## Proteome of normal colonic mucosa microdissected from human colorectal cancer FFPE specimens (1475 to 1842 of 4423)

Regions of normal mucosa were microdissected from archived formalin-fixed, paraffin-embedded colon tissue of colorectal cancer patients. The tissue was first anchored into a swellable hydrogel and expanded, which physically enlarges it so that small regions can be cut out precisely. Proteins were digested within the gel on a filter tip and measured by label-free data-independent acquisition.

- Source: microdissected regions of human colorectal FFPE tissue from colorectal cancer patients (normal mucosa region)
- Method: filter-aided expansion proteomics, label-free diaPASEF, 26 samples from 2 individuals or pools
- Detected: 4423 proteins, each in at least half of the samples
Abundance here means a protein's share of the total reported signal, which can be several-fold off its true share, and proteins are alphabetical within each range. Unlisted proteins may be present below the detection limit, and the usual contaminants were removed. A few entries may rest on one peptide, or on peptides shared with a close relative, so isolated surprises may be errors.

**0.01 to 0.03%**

| Gene | Accession | Protein |
| --- | --- | --- |
| ABHD16A | O95870 | Phosphatidylserine lipase ABHD16A |
| ABRAXAS2 | Q15018 | BRISC complex subunit Abraxas 2 |
| ACAA1 | P09110 | 3-ketoacyl-CoA thiolase, peroxisomal |
| ACACA | Q13085 | Acetyl-CoA carboxylase 1 |
| ACAD9 | Q9H845 | Complex I assembly factor ACAD9, mitochondrial |
| ACAP2 | Q15057 | Arf-GAP with coiled-coil, ANK repeat and PH domain-containing protein 2 |
| ACOT2 | P49753 | Acyl-coenzyme A thioesterase 2, mitochondrial |
| ACSS1 | Q9NUB1 | Acetyl-coenzyme A synthetase 2-like, mitochondrial |
| ADAM10 | O14672 | Disintegrin and metalloproteinase domain-containing protein 10 |
| ADAR | P55265 | Double-stranded RNA-specific adenosine deaminase |
| ADH1A | P07327 | Alcohol dehydrogenase 1A |
| ADSL | P30566 | Adenylosuccinate lyase |
| AEBP1 | Q8IUX7 | Adipocyte enhancer-binding protein 1 |
| AKAP12 | Q02952 | A-kinase anchor protein 12 |
| AKR7A3 | O95154 | Aldo-keto reductase family 7 member A3 |
| ALDH3A2 | P51648 | Aldehyde dehydrogenase family 3 member A2 |
| AMPD2 | Q01433 | AMP deaminase 2 |
| ANKS1B | Q7Z6G8 | Ankyrin repeat and sterile alpha motif domain-containing protein 1B |
| ANP32A | P39687 | Acidic leucine-rich nuclear phosphoprotein 32 family member A |
| AP1M2 | Q9Y6Q5 | AP-1 complex subunit mu-2 |
| AP2A2 | O94973 | AP-2 complex subunit alpha-2 |
| AP3S1 | Q92572 | AP-3 complex subunit sigma-1 |
| APMAP | Q9HDC9 | Adipocyte plasma membrane-associated protein |
| APPL1 | Q9UKG1 | DCC-interacting protein 13-alpha |
| ARFIP1 | P53367 | Arfaptin-1 |
| ARGLU1 | Q9NWB6 | Arginine and glutamate-rich protein 1 |
| ARHGAP18 | Q8N392 | Rho GTPase-activating protein 18 |
| ARHGEF1 | Q92888 | Rho guanine nucleotide exchange factor 1 |
| ARHGEF2 | Q92974 | Rho guanine nucleotide exchange factor 2 |
| ARMT1 | Q9H993 | Damage-control phosphatase ARMT1 |
| ARPC1A | Q92747 | Actin-related protein 2/3 complex subunit 1A |
| ATP2B1 | P20020 | Plasma membrane calcium-transporting ATPase 1 |
| ATP2B4 | P23634 | Plasma membrane calcium-transporting ATPase 4 |
| BAZ1B | Q9UIG0 | Tyrosine-protein kinase BAZ1B |
| BCAT2 | O15382 | Branched-chain-amino-acid aminotransferase, mitochondrial |
| BCKDHA | P12694 | 2-oxoisovalerate dehydrogenase subunit alpha, mitochondrial |
| BIN2 | Q9UBW5 | Bridging integrator 2 |
| BLVRB | P30043 | Flavin reductase (NADPH) |
| BOLA2 | Q9H3K6 | BolA-like protein 2 |
| BRD4 | O60885 | Bromodomain-containing protein 4 |
| BRK1 | Q8WUW1 | Protein BRICK1 |
| BST2 | Q10589 | Bone marrow stromal antigen 2 |
| BTF3L4 | Q96K17 | Transcription factor BTF3 homolog 4 |
| BZW1 | Q7L1Q6 | eIF5-mimic protein 2 |
| C1QC | P02747 | Complement C1q subcomponent subunit C |
| C1S | P09871 | Complement C1s subcomponent |
| C8orf82 | Q6P1X6 | UPF0598 protein C8orf82 |
| CAMK2A | Q9UQM7 | Calcium/calmodulin-dependent protein kinase type II subunit alpha |
| CAMK2B | Q13554 | Calcium/calmodulin-dependent protein kinase type II subunit beta |
| CAPN5 | O15484 | Calpain-5 |
| CAPNS1 | P04632 | Calpain small subunit 1 |
| CARMIL1 | Q5VZK9 | F-actin-uncapping protein LRRC16A |
| CASK | O14936 | Peripheral plasma membrane protein CASK |
| CAVIN2 | O95810 | Caveolae-associated protein 2 |
| CCDC90B | Q9GZT6 | Coiled-coil domain-containing protein 90B, mitochondrial |
| CCL24 | O00175 | C-C motif chemokine 24 |
| CD2AP | Q9Y5K6 | CD2-associated protein |
| CD38 | P28907 | ADP-ribosyl cyclase/cyclic ADP-ribose hydrolase 1 |
| CDH1 | P12830 | Cadherin-1 |
| CDK5RAP3 | Q96JB5 | CDK5 regulatory subunit-associated protein 3 |
| CFH | P08603 | Complement factor H |
| CGN | Q9P2M7 | Cingulin |
| CHAMP1 | Q96JM3 | Chromosome alignment-maintaining phosphoprotein 1 |
| CHMP2A | O43633 | Charged multivesicular body protein 2a |
| CHORDC1 | Q9UHD1 | Cysteine and histidine-rich domain-containing protein 1 |
| CHPT1 | Q8WUD6 | Cholinephosphotransferase 1 |
| CLIP1 | P30622 | CAP-Gly domain-containing linker protein 1 |
| CLIP2 | Q9UDT6 | CAP-Gly domain-containing linker protein 2 |
| CLPP | Q16740 | ATP-dependent Clp protease proteolytic subunit, mitochondrial |
| CMAS | Q8NFW8 | N-acylneuraminate cytidylyltransferase |
| CNOT1 | A5YKK6 | CCR4-NOT transcription complex subunit 1 |
| COG3 | Q96JB2 | Conserved oligomeric Golgi complex subunit 3 |
| COG8 | Q96MW5 | Conserved oligomeric Golgi complex subunit 8 |
| COL28A1 | Q2UY09 | Collagen alpha-1(XXVIII) chain |
| COL5A3 | P25940 | Collagen alpha-3(V) chain |
| COX7C | P15954 | Cytochrome c oxidase subunit 7C, mitochondrial |
| CPA3 | P15088 | Mast cell carboxypeptidase A |
| CPNE1 | Q99829 | Copine-1 |
| CPSF7 | Q8N684 | Cleavage and polyadenylation specificity factor subunit 7 |
| CSK | P41240 | Tyrosine-protein kinase CSK |
| CSRP1 | P21291 | Cysteine and glycine-rich protein 1 |
| CSTF1 | Q05048 | Cleavage stimulation factor subunit 1 |
| CTSB | P07858 | Cathepsin B |
| CTSS | P25774 | Cathepsin S |
| CTTNBP2NL | Q9P2B4 | CTTNBP2 N-terminal-like protein |
| CUL3 | Q13618 | Cullin-3 |
| CXADR | P78310 | Coxsackievirus and adenovirus receptor |
| CYBA | P13498 | Cytochrome b-245 light chain |
| CYBC1 | Q9BQA9 | Cytochrome b-245 chaperone 1 |
| DAP | P51397 | Death-associated protein 1 |
| DARS2 | Q6PI48 | Aspartate--tRNA ligase, mitochondrial |
| DCTN3 | O75935 | Dynactin subunit 3 |
| DDI2 | Q5TDH0 | Protein DDI1 homolog 2 |
| DDR1 | Q08345 | Epithelial discoidin domain-containing receptor 1 |
| DHTKD1 | Q96HY7 | 2-oxoadipate dehydrogenase complex component E1 |
| DHX36 | Q9H2U1 | ATP-dependent DNA/RNA helicase DHX36 |
| DNAJC7 | Q99615 | DnaJ homolog subfamily C member 7 |
| DNAJC8 | O75937 | DnaJ homolog subfamily C member 8 |
| DOCK2 | Q92608 | Dedicator of cytokinesis protein 2 |
| DOP1B | Q9Y3R5 | Protein DOP1B |
| DPM3 | Q9P2X0 | Dolichol-phosphate mannosyltransferase subunit 3 |
| DPP7 | Q9UHL4 | Dipeptidyl peptidase 2 |
| DYNLL1 | P63167 | Dynein light chain 1, cytoplasmic |
| DYNLRB1 | Q9NP97 | Dynein light chain roadblock-type 1 |
| ECHDC2 | Q86YB7 | Enoyl-CoA hydratase domain-containing protein 2, mitochondrial |
| EEA1 | Q15075 | Early endosome antigen 1 |
| EHHADH | Q08426 | Peroxisomal bifunctional enzyme |
| EIF2A | Q9BY44 | Eukaryotic translation initiation factor 2A |
| EIF2B5 | Q13144 | Translation initiation factor eIF2B subunit epsilon |
| EIF3H | O15372 | Eukaryotic translation initiation factor 3 subunit H |
| EIF3J | O75822 | Eukaryotic translation initiation factor 3 subunit J |
| EIF4G3 | O43432 | Eukaryotic translation initiation factor 4 gamma 3 |
| EIF5A | P63241 | Eukaryotic translation initiation factor 5A-1 |
| ELAPOR1 | Q6UXG2 | Endosome/lysosome-associated apoptosis and autophagy regulator 1 |
| ELOC | Q15369 | Elongin-C |
| EMC1 | Q8N766 | ER membrane protein complex subunit 1 |
| EPS8L3 | Q8TE67 | Epidermal growth factor receptor kinase substrate 8-like protein 3 |
| ERGIC3 | Q9Y282 | Endoplasmic reticulum-Golgi intermediate compartment protein 3 |
| ERLIN2 | O94905 | Erlin-2 |
| ERN2 | Q76MJ5 | Serine/threonine-protein kinase/endoribonuclease IRE2 |
| EXOC1 | Q9NV70 | Exocyst complex component 1 |
| EXOC4 | Q96A65 | Exocyst complex component 4 |
| FBL | P22087 | rRNA 2'-O-methyltransferase fibrillarin |
| FBLIM1 | Q8WUP2 | Filamin-binding LIM protein 1 |
| FERMT1 | Q9BQL6 | Fermitin family homolog 1 |
| FHL1 | Q13642 | Four and a half LIM domains protein 1 |
| FKBP4 | Q02790 | Peptidyl-prolyl cis-trans isomerase FKBP4 |
| FKBP9 | O95302 | Peptidyl-prolyl cis-trans isomerase FKBP9 |
| FLNC | Q14315 | Filamin-C |
| FMNL1 | O95466 | Formin-like protein 1 |
| FOXK1 | P85037 | Forkhead box protein K1 |
| FUNDC2 | Q9BWH2 | FUN14 domain-containing protein 2 |
| GALNT12 | Q8IXK2 | Polypeptide N-acetylgalactosaminyltransferase 12 |
| GALNT7 | Q86SF2 | N-acetylgalactosaminyltransferase 7 |
| GBA1 | P04062 | Lysosomal acid glucosylceramidase |
| GC | P02774 | Vitamin D-binding protein |
| GCDH | Q92947 | Glutaryl-CoA dehydrogenase, mitochondrial |
| GCLC | P48506 | Glutamate--cysteine ligase catalytic subunit |
| GDA | Q9Y2T3 | Guanine deaminase |
| GGH | Q92820 | Gamma-glutamyl hydrolase |
| GNA11 | P29992 | Guanine nucleotide-binding protein subunit alpha-11 |
| GNAI2 | P04899 | Guanine nucleotide-binding protein G(i) subunit alpha-2 |
| GOLGA2 | Q08379 | Golgin subfamily A member 2 |
| GOLGA4 | Q13439 | Golgin subfamily A member 4 |
| GOLGB1 | Q14789 | Golgin subfamily B member 1 |
| GOLIM4 | O00461 | Golgi integral membrane protein 4 |
| GSK3B | P49841 | Glycogen synthase kinase-3 beta |
| GYG1 | P46976 | Glycogenin-1 |
| HACD2 | Q6Y1H2 | Very-long-chain (3R)-3-hydroxyacyl-CoA dehydratase 2 |
| HACD3 | Q9P035 | Very-long-chain (3R)-3-hydroxyacyl-CoA dehydratase 3 |
| HAGH | Q16775 | Hydroxyacylglutathione hydrolase, mitochondrial |
| HARS2 | P49590 | Histidine--tRNA ligase, mitochondrial |
| HDAC1 | Q13547 | Histone deacetylase 1 |
| HEATR1 | Q9H583 | HEAT repeat-containing protein 1 |
| HEBP1 | Q9NRV9 | Heme-binding protein 1 |
| HEPH | Q9BQS7 | Hephaestin |
| HEXB | P07686 | Beta-hexosaminidase subunit beta |
| HINT1 | P49773 | Adenosine 5'-monophosphoramidase HINT1 |
| HM13 | Q8TCT9 | Signal peptide peptidase |
| HMX3 | A6NHT5 | Homeobox protein HMX3 |
| HNMT | P50135 | Histamine N-methyltransferase |
| HSD17B8 | Q92506 | (3R)-3-hydroxyacyl-CoA dehydrogenase |
| HSPBP1 | Q9NZL4 | Hsp70-binding protein 1 |
| HSPH1 | Q92598 | Heat shock protein 105 kDa |
| IAH1 | Q2TAA2 | Isoamyl acetate-hydrolyzing esterase 1 homolog |
| IGF2R | P11717 | Cation-independent mannose-6-phosphate receptor |
| IGHV5-51 | A0A0C4DH38 | Immunoglobulin heavy variable 5-51 |
| IGLV1-44 | P01699 | Immunoglobulin lambda variable 1-44 |
| ILKAP | Q9H0C8 | Integrin-linked kinase-associated serine/threonine phosphatase 2C |
| INPP5D | Q92835 | Phosphatidylinositol 3,4,5-trisphosphate 5-phosphatase 1 |
| IPO5 | O00410 | Importin-5 |
| IPO9 | Q96P70 | Importin-9 |
| ITIH5 | Q86UX2 | Inter-alpha-trypsin inhibitor heavy chain H5 |
| KCTD12 | Q96CX2 | BTB/POZ domain-containing protein KCTD12 |
| KEAP1 | Q14145 | Kelch-like ECH-associated protein 1 |
| KLC4 | Q9NSK0 | Kinesin light chain 4 |
| KRR1 | Q13601 | KRR1 small subunit processome component homolog |
| LEMD2 | Q8NC56 | LEM domain-containing protein 2 |
| LETM1 | O95202 | Mitochondrial proton/calcium exchanger protein |
| LIG3 | P49916 | DNA ligase 3 |
| LLGL2 | Q6P1M3 | LLGL scribble cell polarity complex component 2 |
| LMO7 | Q8WWI1 | LIM domain only protein 7 |
| LRG1 | P02750 | Leucine-rich alpha-2-glycoprotein |
| LRRFIP1 | Q32MZ4 | Leucine-rich repeat flightless-interacting protein 1 |
| LUC7L2 | Q9Y383 | Putative RNA-binding protein Luc7-like 2 |
| LYPLA1 | O75608 | Acyl-protein thioesterase 1 |
| MAPK13 | O15264 | Mitogen-activated protein kinase 13 |
| MBL2 | P11226 | Mannose-binding protein C |
| MBNL1 | Q9NR56 | Muscleblind-like protein 1 |
| MBOAT7 | Q96N66 | Membrane-bound acylglycerophosphatidylinositol O-acyltransferase MBOAT7 |
| MCCC1 | Q96RQ3 | Methylcrotonoyl-CoA carboxylase subunit alpha, mitochondrial |
| MCCC2 | Q9HCC0 | Methylcrotonoyl-CoA carboxylase beta chain, mitochondrial |
| MCM3 | P25205 | DNA replication licensing factor MCM3 |
| MISP | Q8IVT2 | Mitotic interactor and substrate of PLK1 |
| MLKL | Q8NB16 | Mixed lineage kinase domain-like protein |
| MNDA | P41218 | Myeloid cell nuclear differentiation antigen |
| MRPL45 | Q9BRJ2 | Large ribosomal subunit protein mL45 |
| MRPS15 | P82914 | Small ribosomal subunit protein uS15m |
| MRPS2 | Q9Y399 | Small ribosomal subunit protein uS2m |
| MRPS27 | Q92552 | Small ribosomal subunit protein mS27 |
| MRPS31 | Q92665 | Small ribosomal subunit protein mS31 |
| MSH2 | P43246 | DNA mismatch repair protein Msh2 |
| MTA2 | O94776 | Metastasis-associated protein MTA2 |
| MTOR | P42345 | Serine/threonine-protein kinase mTOR |
| MYBBP1A | Q9BQG0 | Myb-binding protein 1A |
| MYDGF | Q969H8 | Myeloid-derived growth factor |
| MYO5A | Q9Y4I1 | Unconventional myosin-Va |
| MYOF | Q9NZM1 | Myoferlin |
| NAA10 | P41227 | N-alpha-acetyltransferase 10 |
| NAE1 | Q13564 | NEDD8-activating enzyme E1 regulatory subunit |
| NDRG1 | Q92597 | Protein NDRG1 |
| NDUFB8 | O95169 | NADH dehydrogenase [ubiquinone] 1 beta subcomplex subunit 8, mitochondrial |
| NEK7 | Q8TDX7 | Serine/threonine-protein kinase Nek7 |
| NGLY1 | Q96IV0 | Peptide-N(4)-(N-acetyl-beta-glucosaminyl)asparagine amidase |
| NLRP13 | Q86W25 | NACHT, LRR and PYD domains-containing protein 13 |
| NME3 | Q13232 | Nucleoside diphosphate kinase 3 |
| NNMT | P40261 | Nicotinamide N-methyltransferase |
| NPEPL1 | Q8NDH3 | Probable aminopeptidase NPEPL1 |
| NUP214 | P35658 | Nuclear pore complex protein Nup214 |
| NUP50 | Q9UKX7 | Nuclear pore complex protein Nup50 |
| NUP93 | Q8N1F7 | Nuclear pore complex protein Nup93 |
| OCIAD1 | Q9NX40 | OCIA domain-containing protein 1 |
| OXSR1 | O95747 | Serine/threonine-protein kinase OSR1 |
| P3H2 | Q8IVL5 | Prolyl 3-hydroxylase 2 |
| PAFAH1B2 | P68402 | Platelet-activating factor acetylhydrolase IB subunit alpha2 |
| PAPSS2 | O95340 | Bifunctional 3'-phosphoadenosine 5'-phosphosulfate synthase 2 |
| PCTP | Q9UKL6 | Phosphatidylcholine transfer protein |
| PCYT1A | P49585 | Choline-phosphate cytidylyltransferase A |
| PDE12 | Q6L8Q7 | 2',5'-phosphodiesterase 12 |
| PDHB | P11177 | Pyruvate dehydrogenase E1 component subunit beta, mitochondrial |
| PDK2 | Q15119 | [Pyruvate dehydrogenase (acetyl-transferring)] kinase isozyme 2, mitochondrial |
| PDPR | Q8NCN5 | Pyruvate dehydrogenase phosphatase regulatory subunit, mitochondrial |
| PES1 | O00541 | Pescadillo homolog |
| PFAS | O15067 | Phosphoribosylformylglycinamidine synthase |
| PFKFB2 | O60825 | 6-phosphofructo-2-kinase/fructose-2,6-bisphosphatase 2 |
| PGM2L1 | Q6PCE3 | Glucose 1,6-bisphosphate synthase |
| PHF5A | Q7RTV0 | PHD finger-like domain-containing protein 5A |
| PITPNA | Q00169 | Phosphatidylinositol transfer protein alpha isoform |
| PKP1 | Q13835 | Plakophilin-1 |
| PLEKHA6 | Q9Y2H5 | Pleckstrin homology domain-containing family A member 6 |
| PLGRKT | Q9HBL7 | Plasminogen receptor (KT) |
| PLOD3 | O60568 | Multifunctional procollagen lysine hydroxylase and glycosyltransferase LH3 |
| PLP2 | Q04941 | Proteolipid protein 2 |
| PLPP2 | O43688 | Phospholipid phosphatase 2 |
| PLXNB2 | O15031 | Plexin-B2 |
| PMVK | Q15126 | Phosphomevalonate kinase |
| PNN | Q9H307 | Pinin |
| POLR2A | P24928 | DNA-directed RNA polymerase II subunit RPB1 |
| POLR2E | P19388 | DNA-directed RNA polymerases I, II, and III subunit RPABC1 |
| PPP1R1B | Q9UD71 | Protein phosphatase 1 regulatory subunit 1B |
| PPP1R7 | Q15435 | Protein phosphatase 1 regulatory subunit 7 |
| PPP2R5D | Q14738 | Serine/threonine-protein phosphatase 2A 56 kDa regulatory subunit delta isoform |
| PRB1 | P04280 | Basic salivary proline-rich protein 1 |
| PRDX3 | P30048 | Thioredoxin-dependent peroxide reductase, mitochondrial |
| PRDX4 | Q13162 | Peroxiredoxin-4 |
| PRKCD | Q05655 | Protein kinase C delta type |
| PRPF3 | O43395 | U4/U6 small nuclear ribonucleoprotein Prp3 |
| PRPF40A | O75400 | Pre-mRNA-processing factor 40 homolog A |
| PSMD4 | P55036 | 26S proteasome non-ATPase regulatory subunit 4 |
| PTER | Q96BW5 | N-acetyltaurine hydrolase |
| PTPN23 | Q9H3S7 | Tyrosine-protein phosphatase non-receptor type 23 |
| PUF60 | Q9UHX1 | Poly(U)-binding-splicing factor PUF60 |
| PURB | Q96QR8 | Transcriptional regulator protein Pur-beta |
| RAB10 | P61026 | Ras-related protein Rab-10 |
| RAB2A | P61019 | Ras-related protein Rab-2A |
| RAB43 | Q86YS6 | Ras-related protein Rab-43 |
| RABEP1 | Q15276 | Rab GTPase-binding effector protein 1 |
| RAD50 | Q92878 | DNA repair protein RAD50 |
| RANGAP1 | P46060 | Ran GTPase-activating protein 1 |
| RBM27 | Q9P2N5 | RNA-binding protein 27 |
| RBM8A | Q9Y5S9 | RNA-binding protein 8A |
| RCC2 | Q9P258 | Protein RCC2 |
| RECQL | P46063 | ATP-dependent DNA helicase Q1 |
| REST | Q13127 | RE1-silencing transcription factor |
| RHOT1 | Q8IXI2 | Mitochondrial Rho GTPase 1 |
| RNF213 | Q63HN8 | E3 ubiquitin-protein ligase RNF213 |
| RPL17 | P18621 | Large ribosomal subunit protein uL22 |
| RPL36AL | Q969Q0 | Ribosomal protein eL42-like |
| RTN3 | O95197 | Reticulon-3 |
| RUSF1 | Q96GQ5 | RUS family member 1 |
| S100A14 | Q9HCY8 | Protein S100-A14 |
| SAMM50 | Q9Y512 | Sorting and assembly machinery component 50 homolog |
| SCARF2 | Q96GP6 | Scavenger receptor class F member 2 |
| SCCPDH | Q8NBX0 | Saccharopine dehydrogenase-like oxidoreductase |
| SCRIB | Q14160 | Protein scribble homolog |
| SCYL1 | Q96KG9 | N-terminal kinase-like protein |
| SEC24A | O95486 | Protein transport protein Sec24A |
| SEPHS2 | Q99611 | Selenide, water dikinase 2 |
| SEPSECS | Q9HD40 | O-phosphoseryl-tRNA(Sec) selenium transferase |
| SERPINH1 | P50454 | Serpin H1 |
| SET | Q01105 | Protein SET |
| SETSIP | P0DME0 | Protein SETSIP |
| SF3B6 | Q9Y3B4 | Splicing factor 3B subunit 6 |
| SGPL1 | O95470 | Sphingosine-1-phosphate lyase 1 |
| SH3BGRL | O75368 | Adapter SH3BGRL |
| SH3BP1 | Q9Y3L3 | SH3 domain-binding protein 1 |
| SH3GL2 | Q99962 | Endophilin-A1 |
| SHTN1 | A0MZ66 | Shootin-1 |
| SIN3A | Q96ST3 | Paired amphipathic helix protein Sin3a |
| SKIC3 | Q6PGP7 | Superkiller complex protein 3 |
| SLC30A7 | Q8NEW0 | Zinc transporter 7 |
| SNRPA1 | P09661 | U2 small nuclear ribonucleoprotein A' |
| SNRPN | P63162 | Small nuclear ribonucleoprotein-associated protein N |
| SNX1 | Q13596 | Sorting nexin-1 |
| SNX12 | Q9UMY4 | Sorting nexin-12 |
| SNX27 | Q96L92 | Sorting nexin-27 |
| SNX6 | Q9UNH7 | Sorting nexin-6 |
| SOD1 | P00441 | Superoxide dismutase [Cu-Zn] |
| SPAG9 | O60271 | C-Jun-amino-terminal kinase-interacting protein 4 |
| SRP54 | P61011 | Signal recognition particle subunit SRP54 |
| SRP72 | O76094 | Signal recognition particle subunit SRP72 |
| SRP9 | P49458 | Signal recognition particle 9 kDa protein |
| SRRM2 | Q9UQ35 | Serine/arginine repetitive matrix protein 2 |
| SRSF7 | Q16629 | Serine/arginine-rich splicing factor 7 |
| STAT5B | P51692 | Signal transducer and activator of transcription 5B |
| STK24 | Q9Y6E0 | Serine/threonine-protein kinase 24 |
| STRAP | Q9Y3F4 | Serine-threonine kinase receptor-associated protein |
| STRN | O43815 | Striatin |
| STX18 | Q9P2W9 | Syntaxin-18 |
| SUB1 | P53999 | Activated RNA polymerase II transcriptional coactivator p15 |
| SUMF2 | Q8NBJ7 | Inactive C-alpha-formylglycine-generating enzyme 2 |
| SUN2 | Q9UH99 | SUN domain-containing protein 2 |
| SUPT4H1 | P63272 | Transcription elongation factor SPT4 |
| SYMPK | Q92797 | Symplekin |
| SYNPO2 | Q9UMS6 | Synaptopodin-2 |
| TARS2 | Q9BW92 | Threonine--tRNA ligase, mitochondrial |
| TBCA | O75347 | Tubulin-specific chaperone A |
| TBCC | Q15814 | Tubulin-specific chaperone C |
| TECR | Q9NZ01 | Very-long-chain enoyl-CoA reductase |
| TEX264 | Q9Y6I9 | Testis-expressed protein 264 |
| THOP1 | P52888 | Thimet oligopeptidase |
| TIMM44 | O43615 | Mitochondrial import inner membrane translocase subunit TIM44 |
| TMA7 | Q9Y2S6 | Translation machinery-associated protein 7 |
| TMEM214 | Q6NUQ4 | Transmembrane protein 214 |
| TMEM245 | Q9H330 | Transmembrane protein 245 |
| TMEM263 | Q8WUH6 | Transmembrane protein 263 |
| TOMM20 | Q15388 | Mitochondrial import receptor subunit TOM20 homolog |
| TOR1AIP1 | Q5JTV8 | Torsin-1A-interacting protein 1 |
| TOR4A | Q9NXH8 | Torsin-4A |
| TRAPPC9 | Q96Q05 | Trafficking protein particle complex subunit 9 |
| TRMT1 | Q9NXH9 | tRNA (guanine(26)-N(2))-dimethyltransferase |
| TSG101 | Q99816 | Tumor susceptibility gene 101 protein |
| TSNAX | Q99598 | Translin-associated protein X |
| TSPAN3 | O60637 | Tetraspanin-3 |
| TTC39A | Q5SRH9 | Tetratricopeptide repeat protein 39A |
| TTLL12 | Q14166 | Tubulin--tyrosine ligase-like protein 12 |
| TWF1 | Q12792 | Twinfilin-1 |
| TXNDC12 | O95881 | Thioredoxin domain-containing protein 12 |
| TXNRD1 | Q16881 | Thioredoxin reductase 1, cytoplasmic |
| UBA6 | A0AVT1 | Ubiquitin-like modifier-activating enzyme 6 |
| UBE2L6 | O14933 | Ubiquitin/ISG15-conjugating enzyme E2 L6 |
| UBE2V2 | Q15819 | Ubiquitin-conjugating enzyme E2 variant 2 |
| UBXN4 | Q92575 | UBX domain-containing protein 4 |
| UFC1 | Q9Y3C8 | Ubiquitin-fold modifier-conjugating enzyme 1 |
| UGT2B15 | P54855 | UDP-glucuronosyltransferase 2B15 |
| UNC45A | Q9H3U1 | Protein unc-45 homolog A |
| USP24 | Q9UPU5 | Ubiquitin carboxyl-terminal hydrolase 24 |
| VAMP7 | P51809 | Vesicle-associated membrane protein 7 |
| VAPB | O95292 | Vesicle-associated membrane protein-associated protein B/C |
| VPS33A | Q96AX1 | Vacuolar protein sorting-associated protein 33A |
| VPS4B | O75351 | Vacuolar protein sorting-associated protein 4B |
| VWA5A | O00534 | von Willebrand factor A domain-containing protein 5A |
| WDR18 | Q9BV38 | WD repeat-containing protein 18 |
| WRNIP1 | Q96S55 | ATPase WRNIP1 |
| XPNPEP1 | Q9NQW7 | Xaa-Pro aminopeptidase 1 |
| XRCC1 | P18887 | DNA repair protein XRCC1 |
| ZFPL1 | O95159 | Zinc finger protein-like 1 |
| ZNF622 | Q969S3 | Cytoplasmic 60S subunit biogenesis factor ZNF622 |